== Chlamydomonas reinhardtii Ppx1 (Protoporphyrinogen oxidase) ==

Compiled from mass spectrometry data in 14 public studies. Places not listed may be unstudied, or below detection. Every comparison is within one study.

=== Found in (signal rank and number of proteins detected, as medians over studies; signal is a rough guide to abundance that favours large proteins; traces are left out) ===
- cultured cells | rank 590 of 1900 (10 studies, middle half 350 to 720)

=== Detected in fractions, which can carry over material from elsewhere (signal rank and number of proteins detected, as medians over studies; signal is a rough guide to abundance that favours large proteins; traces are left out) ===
- thylakoids, BN-PAGE gel region | rank 42 of 820 (1 study)
- cultured cells, thylakoid membranes | rank 110 of 1300 (1 study)
- chloroplasts, thylakoid membranes | rank 110 of 380 (1 study)
- cultured cells, thylakoids | rank 300 of 2200 (1 study)
- cultured cells, membranes | rank 520 of 1800 (1 study)